Title: Tobamovirus multiplication protein 2A (TOM2A), Arabidopsis thaliana

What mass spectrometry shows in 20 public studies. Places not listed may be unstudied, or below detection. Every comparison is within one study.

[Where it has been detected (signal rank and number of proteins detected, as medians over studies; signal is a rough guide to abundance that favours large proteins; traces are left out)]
- seed — rank 1600 of 7800 (1 study)
- leaf — rank 2000 of 3100 (3 studies, 1600 to 2100)
- whole plant — rank 2400 of 4500 (4 studies, 1900 to 3400)
- cell suspension culture — rank 2500 of 4800 (1 study)
- seedling — rank 2800 of 5100 (4 studies, 1300 to 3400)
- shoot — rank 3500 of 6000 (3 studies, 3000 to 3600)

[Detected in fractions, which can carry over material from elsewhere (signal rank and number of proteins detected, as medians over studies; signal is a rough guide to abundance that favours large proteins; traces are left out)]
- seed, polysomes — rank 340 of 5300 (1 study)
- cultured cells, clathrin-coated vesicles — rank 380 of 3400 (1 study)
- seed, monosomes — rank 1100 of 6300 (1 study)
- root, plasma membrane — rank 1000 of 4800 (1 study)

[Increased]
- Cvi-0 vs Col-0, imbibed seeds, monosomal fraction [seeds of Arabidopsis thaliana accession Cvi-0 vs seeds of Arabidopsis thaliana accession Col-0]: 3.9x (n=3)
- Cvi-0 vs Col-0, imbibed seeds, polysomal fraction [seeds of Arabidopsis thaliana accession Cvi-0 vs seeds of Arabidopsis thaliana accession Col-0]: 2.4x (n=3)
- 96 h white light vs 0 h (etiolated) [whole seedlings of Arabidopsis thaliana Col-0 grown 3 days in the dark]: 1.8x (n=3)
- nitrogen starvation vs control with nitrogen [Arabidopsis thaliana Col-0 plants]: 2.1x (n=4)
- nitrogen starvation vs control with nitrogen, in atg5 knockout [Arabidopsis thaliana plants]: 1.6x (n=4)

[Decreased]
- imbibed (48 h) vs freshly harvested seeds, polysomal fraction [seeds of Arabidopsis thaliana accession Col-0]: 7.9x (n=3)
- lon1-1 mutant vs wild type Col-0 [8-day-old dark-grown seedlings of Arabidopsis thaliana]: 1.5x (n=3)
- 48 h phosphate resupply vs continued phosphate starvation [shoots of Arabidopsis thaliana seedlings]: 2.8x (n=4)

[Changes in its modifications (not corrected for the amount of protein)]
- S196 phosphorylation (Q9C5W7): phosphate vs phosphate-starved [Arabidopsis thaliana suspension cell cultures]: 4.1x lower (n=4)
- T190 phosphorylation (Q9C5W7): phosphate vs phosphate-starved [Arabidopsis thaliana suspension cell cultures]: 3.2x lower (n=4)